**LPA 18:1**

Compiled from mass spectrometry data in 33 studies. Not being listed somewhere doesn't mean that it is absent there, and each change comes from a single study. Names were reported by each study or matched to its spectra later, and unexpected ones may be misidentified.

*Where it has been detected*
blood plasma (Homo sapiens) — 8 studies
blood serum (Homo sapiens) — 5 studies
liver (Mus musculus) — 3 studies
blood (Homo sapiens) — 2 studies
blood serum (Mus musculus) — 2 studies
edible part (Allium cepa) — 1 study
edible part (Beta vulgaris) — 1 study
edible part (Cicer arietinum) — 1 study
whole body (Haemonchus contortus) — 1 study
tongue (Homo sapiens) — 1 study
blood serum (Homo sapiens with Plasmodium falciparum) — 1 study
feces (Homo sapiens) — 1 study
hippocampus (Homo sapiens) — 1 study
epididymal adipose tissue (Mus musculus) — 1 study
cerebral cortex (Mus musculus) — 1 study
tumor-infiltrating neutrophils (Mus musculus) — 1 study
Neuro2A cells (Mus musculus) — 1 study
cecal contents (Mus musculus) — 1 study
colon (Mus musculus) — 1 study
small cell lung cancer cells (Mus musculus) — 1 study
blood plasma (Mus musculus) — 1 study
cultured cells (Mycoplasma mycoides) — 1 study
edible part (Olea europaea) — 1 study
kidney (Rattus norvegicus) — 1 study
cultured cells (Trypanosoma brucei brucei) — 1 study
optic tectum (Xenopus laevis) — 1 study

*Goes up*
cerebral cortex of male C57BL/6J mice | aged (112 weeks) vs young (8 weeks) | 1.9× (n=5)
colon of female mice | high-fat diet vs low-fat diet, in wild type | 1.8× (n=8)

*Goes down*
small cell lung cancer cells derived from Rb1/Trp53 floxed (RP) mouse tumours | ASCL1-high neuroendocrine floaters vs ASCL1-low non-neuroendocrine stickers | 3× (n=10)